Sus scrofa NSFL1 cofactor p47 isoform X1 (XP_005672864.1)

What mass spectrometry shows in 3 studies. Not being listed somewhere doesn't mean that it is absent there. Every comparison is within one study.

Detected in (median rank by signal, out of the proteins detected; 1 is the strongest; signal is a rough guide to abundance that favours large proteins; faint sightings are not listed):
* muscle satellite cells [no. 510 of 2700 (1 study)]
* skeletal muscle [no. 870 of 1400 (1 study)]
* skeletal muscle (upper arm) [no. 930 of 1600 (1 study)]
* skeletal muscle (thigh) [no. 970 of 1700 (1 study)]